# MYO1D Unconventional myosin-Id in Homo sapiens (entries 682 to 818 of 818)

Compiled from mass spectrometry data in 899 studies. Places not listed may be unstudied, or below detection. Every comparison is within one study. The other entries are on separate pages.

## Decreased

- development group (neonates and infants) vs children and adults — brain microvessels isolated from post-mortem human cortex — 4.3-fold (n=10)
- doxycycline-induced EWSR1-FLI1 knockdown vs untreated — human CHLA-10 Ewing sarcoma cells with doxycycline-inducible EWSR1-FLI1 shRNA — 1.7-fold (n=3)
- primary colorectal carcinoma vs normal adjacent mucosa — colon tissue of patients with metastatic colorectal cancer — 2.5-fold (n=4)
- colorectal cancer tumor vs adjacent normal tissue — colon tissue from colorectal cancer patients — 1.7-fold (n=45)
- colorectal cancer vs adenoma — colorectal carcinoma tissue vs colorectal adenoma tissue — 1.6-fold (n=30)
- colorectal adenocarcinoma vs matched benign colonic mucosa — colorectal adenocarcinoma tissue of colorectal cancer patients vs colonic mucosa of colorectal cancer patients — 2.2-fold (n=15)
- cortical organoids (IDMA medium) vs undifferentiated iPSCs — 10-week cortical organoids differentiated from human induced pluripotent stem cells vs human induced pluripotent stem cells (UCLiOO017-A-1 line) — quantified only in iPSC (n=3)
- STOML2 knockout vs wild type — mitochondria isolated from cultured human cells — 1.6-fold (n=3)
- doxycycline-induced anti-PRSS35 shRNA vs anti-PRSS35 shRNA without doxycycline (DMSO) — extracellular matrix purified from cultured human dermal fibroblasts with inducible shRNA, treated with sorbitol — 1.7-fold (n=3)
- embryoid bodies vs iPSCs — embryoid bodies differentiated from human hi12 iPSCs vs human hi12 induced pluripotent stem cells — 1.4-fold (n=3)
- invasive carcinoma vs FOXJ1-negative epithelium — laser-microdissected epithelial cells from human fallopian tube lesions and high-grade serous carcinoma — 1.7-fold (n=6)
- gefitinib-resistant HCC827/GR vs parental HCC827 — human HCC827 lung adenocarcinoma cells — quantified only in HCC827 parental (n=3)
- COX6B1 knockout vs wild type — human HEK293 cells — 1.7-fold (n=3)
- HCMV infection (72 h) vs mock, in wild-type cells — human HFF-1 foreskin fibroblasts — 1.6-fold (n=4)
- HCMV infection (72 h) vs mock, in ZAP knockout cells — human HFF-1 foreskin fibroblasts — 1.7-fold (n=4)
- Ngn2-induced neurons (18 days) vs hiPSCs — human hiPSC-derived Ngn2-induced neurons vs human hiPSCs — 3.4-fold (n=2)
- day 12 vs day 0 of neuronal differentiation — H9 human embryonic stem cells differentiating into induced neurons by NGN2 induction — 1.4-fold (n=2)
- day 7 of neuronal induction vs undifferentiated iPSCs — human iPSC-derived cells carrying doxycycline-inducible NGN2, cultured feeder-free — 2.2-fold (n=3)
- day 14 of neuronal induction vs undifferentiated iPSCs — human iPSC-derived cells carrying doxycycline-inducible NGN2, cultured feeder-free — 2.2-fold (n=3)
- iPSC 201B7 vs parental dermal fibroblasts — human induced pluripotent stem cells 201B7 vs human dermal fibroblasts HDF1388 in culture — 17-fold (n=3)
- aneurysm tissue without thrombus vs control aorta — infrarenal abdominal aorta tissue from human adults — 2.6-fold (n=5)
- Crohn's disease vs healthy control — intestinal biopsies (ileum or colon) from newly diagnosed, treatment-naive patients and healthy controls — 2.2-fold (n=67)
- day 7 of neuronal differentiation vs undifferentiated iPSCs — human KOLF2.1J iPSCs differentiated into neurons in culture — 1.6-fold (n=5)
- day 28 of neuronal differentiation vs undifferentiated iPSCs — human KOLF2.1J iPSCs differentiated into neurons in culture — 2.1-fold (n=5)
- chronic BRAF-inhibitor resistant vs parental, both DMSO-treated — human K029A melanoma cells — 19-fold (n=3)
- ATP6V1E1 knockdown vs non-targeting control — lysosomes isolated by Lyso-IP from human K562 CRISPRi cells (total lysosomal extract) — 2.4-fold (n=3)
- CL1-5 cell line vs CL1-0 cell line — membrane proteins from human lung adenocarcinoma cell lines — quantified only in CL1-0 (n=3)
- doxycycline-induced expanded PABPN1 (Ala16) vs vehicle — cytosolic fraction of human MB135 myoblasts with inducible PABPN1 Ala16 — 1.6-fold (n=3)
- doxycycline-induced expanded PABPN1 (Ala16) vs vehicle — soluble nuclear fraction of human MB135 myoblasts with inducible PABPN1 Ala16 — 1.6-fold (n=3)
- co-culture with neural progenitor cells vs spheroids alone — human MCF-7 breast cancer cells FACS-sorted from 3D spheroids — 1.3-fold (n=4)
- tamoxifen-resistant (TAMR) vs parental, both serum-starved and unstimulated — human MCF7 breast cancer cells — 1.7-fold (n=3)
- MDA-MB-231 triple-negative breast cancer cells vs non-tumorigenic MCF-10A cells — human MDA-MB-231 breast cancer cells vs human MCF-10A breast epithelial cells — 7.5-fold (n=9)
- IGF1 supplementation vs none, day 5 of differentiation — primary human myotubes differentiated in culture from skeletal muscle myoblasts in serum-free medium — 1.7-fold (n=4)
- IGF1 supplementation vs none, day 9 of differentiation — primary human myotubes differentiated in culture from skeletal muscle myoblasts in serum-free medium — 1.8-fold (n=4)
- IGF1 supplementation vs none, day 10 of differentiation — primary human myotubes differentiated in culture from skeletal muscle myoblasts in serum-free medium — 1.7-fold (n=4)
- doxycycline-induced CDS2 knockout vs DMSO vehicle — human OMM2.5 uveal melanoma cells expressing Cas9 with a doxycycline-inducible CDS2 sgRNA — 1.7-fold (n=3)
- 48 h after enzymatic dissociation vs undissociated monolayer — human induced pluripotent stem cell-derived retinal pigment epithelium monolayers — 1.3-fold (n=3)
- rosiglitazone vs DMSO (8 days) — in vitro differentiated human SGBS adipocytes — 1.5-fold (n=3)
- 10 µM TBBPS vs DMSO (8 days) — in vitro differentiated human SGBS adipocytes — 1.6-fold (n=4)
- 10 µM TCBPS vs DMSO (8 days) — in vitro differentiated human SGBS adipocytes — 1.5-fold (n=4)
- 7 days after wounding vs 1 day after wounding — full-thickness skin biopsies from leg wounds of healthy older adults — 1.3-fold (n=14)
- periprosthetic joint infection vs non-infectious arthroplasty failure — sonicate fluid from arthroplasty components removed at revision surgery from people — 3.3-fold (n=24)
- 1 day vs 0 min of differentiation — human pluripotent stem cells differentiating into cerebral organoids — 1.4-fold (n=4)
- 4 days vs 0 min of differentiation — human pluripotent stem cells differentiating into cerebral organoids — 2.2-fold (n=4)
- 8 days vs 0 min of differentiation — human pluripotent stem cells differentiating into cerebral organoids — 1.7-fold (n=4)
- MZ1-resistant vs parental — human SUM159 breast cancer cells — quantified only in parental (n=4)
- SW620 vs SW480 cells — human SW620 colorectal adenocarcinoma cells vs human SW480 colorectal adenocarcinoma cells — 1.6-fold (n=3)
- olaparib vs DMSO, both ARH3 knockout with 90 min H2O2 — chromatin fraction of human U2OS ARH3 knockout cells — 2.1-fold (n=4)
- reconditioning with whole blood vs decellularized — tissue-engineered human veins — 1.4-fold (n=15)

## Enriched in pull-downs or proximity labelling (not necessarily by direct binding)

- FLAG-SPSB1 pull-down vs empty vector pull-down — anti-FLAG pull-downs from human 293FT cells — 8.5-fold (n=4)
- RUNX1 Ser276 peptide pull-down vs beads only — synthetic peptide pull-downs from human A375 melanoma cell lysate — 4.8-fold (n=3)
- extracellular vesicles vs conditioned medium — extracellular vesicles from primary human adipose-derived stem/stromal cells cultured in serum-free medium vs conditioned medium of primary human adipose-derived stem/stromal cells cultured in serum-free medium — quantified only in ASC vesicles (n=3)
- StcE E447D pull-down vs unenriched lysate — StcE E447D mucin pull-downs from human Capan-2 pancreatic cancer cell lysate vs human Capan-2 pancreatic cancer cell lysate — 110-fold (n=3)
- extracellular vesicles vs conditioned medium — extracellular vesicles from primary human dermal fibroblasts cultured in serum-free medium vs conditioned medium of primary human dermal fibroblasts cultured in serum-free medium — quantified only in DF vesicles (n=3)
- SpCas9-Flag pull-down vs negative control pull-down — anti-FLAG pull-downs from human DU145 cells — quantified only in SpCas9-Flag (n=3)
- RPAP3 BioID vs EGFP BioID, with FBS — streptavidin pull-downs of BioID-labelled proteins from human Flp-In T-REx 293 cells — 2.1-fold (n=3)
- UXT BioID vs EGFP BioID, with FBS — streptavidin pull-downs of BioID-labelled proteins from human Flp-In T-REx 293 cells — 2.3-fold (n=3)
- UXT BioID vs EGFP BioID, starvation — streptavidin pull-downs of BioID-labelled proteins from human Flp-In T-REx 293 cells — 2.3-fold (n=3)
- FLAG-BGRL pull-down vs empty vector — anti-FLAG pull-downs from human HCT116 cells — 3-fold (n=6)
- miniTurbo-NEDD4-1 proximity labeling vs miniTurbo alone — streptavidin pull-downs of biotinylated proteins from human T-REx Flp-In HEK293 cells expressing Flag-miniTurbo — 4.8-fold (n=2)
- GFP-METTL9 pull-down vs GFP alone — GFP-Trap pull-downs from human HEK-293 T-REx Flp-In cells — 100-fold (n=3)
- RNPS1 RRM-TurboID vs NLS-TurboID control — streptavidin pull-downs of biotinylated proteins from human HEK293 Flp-In T-REx cells expressing FLAG-TurboID constructs — 2.3-fold (n=4)
- MAGOH-Δ37 pull-down vs anti-FLAG control — anti-FLAG pull-downs from human HEK-293 cells — 2.1-fold (n=3)
- TurboID-RNF10 (24 h) pull-down vs TurboID-eGFP (6 h induction) pull-down — streptavidin pull-downs of biotinylated proteins from human HEK293 Flp-In cells expressing TurboID-RNF10 vs streptavidin pull-downs of biotinylated proteins from human HEK293 Flp-In cells expressing TurboID-eGFP — 2.7-fold (n=3)
- anti-GFP vs anti-IgG pull-down, cells expressing GFP — immunoprecipitates from human HEK293T cells — 17-fold (n=3)
- anti-GFP vs anti-IgG pull-down, cells expressing GFP-SPP — immunoprecipitates from human HEK293T cells — 8.9-fold (n=3)
- anti-GFP vs anti-IgG pull-down, cells expressing mRFP-Q74 and GFP — immunoprecipitates from human HEK293T cells — 5.5-fold (n=3)
- anti-GFP vs anti-IgG pull-down, cells expressing mRFP-Q74 and GFP-SPP — immunoprecipitates from human HEK293T cells — 30-fold (n=3)
- AKAP2 pull-down vs empty vector pull-down — Strep-Tactin pull-downs from human HEK293T cells — quantified only in AKAP2 bait (n=3)
- MCP-BEL1-VP16x2 pull-down vs unfused MCP pull-down — anti-FLAG pull-downs from human HEK293T cells expressing dCas9 and a CXCR4-targeting gRNA — quantified only in BEL1-VP16x2 (n=4)
- MCP-VP16x2-BEL1 pull-down vs unfused MCP pull-down — anti-FLAG pull-downs from human HEK293T cells expressing dCas9 and a CXCR4-targeting gRNA — quantified only in VP16x2-BEL1 (n=4)
- MCP-E1A-HSF1-MLLx3 pull-down vs unfused MCP pull-down — anti-FLAG pull-downs from human HEK293T cells expressing dCas9 and a CXCR4-targeting gRNA — quantified only in E1A-HSF1-MLLx3 (n=4)
- MCP-VIRF2-ICP4-11-MLLx3 pull-down vs unfused MCP pull-down — anti-FLAG pull-downs from human HEK293T cells expressing dCas9 and a CXCR4-targeting gRNA — quantified only in VIRF2-ICP4-MLLx3 (n=4)
- anti-AAK1 IP from wild-type vs AAK1 knockout cells — anti-AAK1 immunoprecipitates from human hTERT RPE1 cells — 4.5-fold (n=4)
- anti-FUS IP vs anti-Flag control IP, FUS P525L mutant, arsenite-stressed — immunoprecipitates from human induced pluripotent stem cells — quantified only in P525L arsenite FUS IP (n=3)
- StcE E447D pull-down vs unenriched lysate — StcE E447D mucin pull-downs from human K562 leukemia cell lysate vs human K562 leukemia cell lysate — 650-fold (n=3)
- V5-FLI1 wild-type pull-down vs untransduced cells — anti-V5 pull-downs from human MEG-01 megakaryoblastic cells — 2.1-fold (n=4)
- PPP4R3A-Venus vs Venus alone, V5 control cells, untreated — affinity purifications from human OVCAR5 cells — quantified only in V5 R3A (n=3)
- StcE E447D pull-down vs unenriched lysate — StcE E447D mucin pull-downs from human SK-BR-3 breast cancer cell lysate vs human SK-BR-3 breast cancer cell lysate — 85-fold (n=3)
- NS2B BioID vs negative control — BioID proximity-labelled proteins from human T-REx HEK293 cells — 12-fold (n=4)
- NS4B BioID vs negative control — BioID proximity-labelled proteins from human T-REx HEK293 cells — 4.7-fold (n=4)
- YFP-PML pull-down vs wild-type control pull-down, both untreated — anti-GFP nanobody pull-downs from nuclear extracts of human U2OS cells — 5.1-fold (n=4)
- YFP-PML pull-down vs wild-type control pull-down, both treated with 1 uM arsenic for 2 h — anti-GFP nanobody pull-downs from nuclear extracts of human U2OS cells — 5.3-fold (n=4)
- GFP-FAM134B pull-down vs GFP alone — anti-GFP pull-downs from human U2OS cells — quantified only in FAM134B DMSO (n=3)
- TurboID-RPA2 with blue light vs TurboID-mCherry-Cry2 with blue light — streptavidin pull-downs of biotinylated proteins from human U-2 OS cells expressing TurboID-RPA2-mCherry-Cry2 vs streptavidin pull-downs of biotinylated proteins from human U-2 OS cells expressing TurboID-mCherry-Cry2 — 2.8-fold (n=6, technical repeats)

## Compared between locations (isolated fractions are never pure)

- embryonal carcinoma cells vs foreskin fibroblasts — Homo sapiens — quantified only in Fibroblasts (n=3)
- late vs early endosomes, infected without amphotericin B — Homo sapiens A549 cells — 3-fold lower (n=3)
- primary adipocytes vs stromal vascular fraction — Homo sapiens — 3.1-fold lower (n=7)
- anion exchange late peak vs protein extract — guanidine-HCl extracts of thoracic aortic aneurysm tissue from patients — 2.7-fold lower (n=3)
- anion exchange early peak vs protein extract — guanidine-HCl extracts of thoracic aortic aneurysm tissue from patients — 5.6-fold lower (n=3)
- blood outgrowth endothelial cells vs umbilical vein endothelial cells, both untreated — Homo sapiens — 2.1-fold higher (n=3)
- density fraction 7 (mitochondria-enriched EVs) vs fraction 4 (endo-lysosomal-enriched EVs) — extracellular vesicles isolated by density gradient from postmortem brain tissue of individuals with Alzheimer's disease — 1.6-fold higher (n=8)
- milk fat globule membrane fraction vs intact milk fat globules — washed milk fat globules from human breast milk — 3.4-fold higher (n=12)
- nucleus vs cytosol, resting cells — Homo sapiens CD4+ T cells — 3.5-fold higher (n=3)
- nucleus vs cytoplasm in mock-infected cells — Homo sapiens cultured cells — 8-fold higher (n=4)
- exomeres vs extracellular vesicle pellet, 2D culture — conditioned medium of human DiFi colorectal cancer cells — 17-fold lower (n=3)
- supermeres vs extracellular vesicle pellet, 2D culture — conditioned medium of human DiFi colorectal cancer cells — quantified only in EV pellet 2D (n=3)
- heavy EVs vs small EVs — conditioned medium of human DiFi colorectal cancer cells grown in a 3D hollow-fiber bioreactor — 5.8-fold lower (n=4)
- non-vesicular fraction vs small EVs — conditioned medium of human DiFi colorectal cancer cells grown in a 3D hollow-fiber bioreactor — quantified only in Small EVs (n=4)
- embryonic stem cells vs foreskin fibroblasts — Homo sapiens — quantified only in Fibroblasts (n=3)
- fibroblastic foci vs IPF alveoli — laser-capture microdissected formalin-fixed lung tissue from humans — 2.8-fold higher (n=12)
- fibroblasts vs iPSCs — Homo sapiens — 3.5-fold higher (n=3)
- foreskin fibroblasts vs H9 embryonic stem cells — Homo sapiens — 1.9-fold higher (n=3)
- foreskin fibroblasts vs HS980 embryonic stem cells — Homo sapiens — 1.9-fold higher (n=3)
- nuclear vs cytoplasmic fraction, mock-infected — Homo sapiens foreskin fibroblasts — 4-fold higher (n=3)
- tumor cell regions vs cancer-associated fibroblast regions — Homo sapiens — 2.8-fold lower (n=3)
- plasma membrane vs crude membrane in HBMEC/ciB cells — Homo sapiens HBMEC/ciB cells — 2-fold higher (n=3)
- HBMEC/ciB vs hCMEC/D3 plasma membrane — Homo sapiens plasma membrane — 9.3-fold higher (n=3)
- immortalized HCMEC/D3 cells vs primary HBMVEC — Homo sapiens — 13-fold lower (n=3)
- plasma membrane vs whole cell lysate — Homo sapiens HEK293 cells — 35-fold higher (n=3)
- nuclear fraction vs cytoplasmic fraction — Homo sapiens HEK293F cells — 2.4-fold higher (n=4)
- HepG2 cells vs PH5CH hepatocytes — Homo sapiens — 7.7-fold higher (n=3)
- HT-29 cells vs iPSCs — Homo sapiens — 2-fold higher (n=3)
- HUVECs vs iPSCs — Homo sapiens — 5.1-fold higher (n=3)
- hiPS cells vs HEK293 cells, both carrying inducible KRAB-dCas9 — Homo sapiens — 2.7-fold lower (n=3)
- 100,000 g pellet vs 10,000 g pellet — extracellular vesicles from conditioned medium of human Jurkat cells — 1.7-fold higher (n=3)
- liver sinusoidal endothelial cells vs hepatocytes — Homo sapiens — 2-fold lower (n=3)
- blood vessels vs alveoli — laser-microdissected formalin-fixed paraffin-embedded lung sections from people with idiopathic pulmonary fibrosis — 1.8-fold lower (n=3)
- nucleus vs cytosol — human neural stem cells — 1.5-fold higher (n=4)
- ductal organoids vs exocrine tissue — Homo sapiens — 2.5-fold higher (n=2)
- islets vs exocrine tissue, non-pregnant — Homo sapiens — 2-fold higher (n=6)
- stroma vs tumor epithelium — Homo sapiens — 1.6-fold higher (n=15)
- RKO cells vs iPSCs — Homo sapiens — 2.4-fold lower (n=3)
- skull vs vertebra — Homo sapiens — 1.8-fold higher (n=15)
- subacromial bursa vs supraspinatus tendon — Homo sapiens — 2-fold lower (n=7)
- small extracellular vesicles vs cell lysate — human SW480 colorectal cancer cells — 1000-fold higher (n=3)
- large extracellular vesicles vs cell lysate — human SW480 colorectal cancer cells — 800-fold higher (n=3)
- small membrane-bound remnants vs cell lysate — human SW480 colorectal cancer cells — 390-fold higher (n=3)
- small extracellular vesicles vs cell lysate — human SW620 colorectal cancer cells — 570-fold higher (n=3)
- large extracellular vesicles vs cell lysate — human SW620 colorectal cancer cells — 480-fold higher (n=3)
- small membrane-bound remnants vs cell lysate — human SW620 colorectal cancer cells — 120-fold higher (n=3)
- fibroblast-like synoviocytes vs mesenchymal stromal cells — Homo sapiens — 2.7-fold higher (n=5)
- visceral vs subcutaneous adipose tissue — Homo sapiens — 1.9-fold lower (n=32)
- whole adipose tissue vs stromal vascular fraction — Homo sapiens — 1.7-fold lower (n=7)
- purified myelin vs white matter homogenate — Homo sapiens white matter — 2.4-fold higher (n=2)
- white matter vs cortex in control brain — laser-microdissected formalin-fixed post-mortem human brain tissue — 18-fold higher (n=3)

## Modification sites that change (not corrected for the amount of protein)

- S571 phosphorylation (O94832): 10% serum (10 min) vs untreated — human cardiac myocytes (HCM) in culture — 1.9-fold lower (n=4)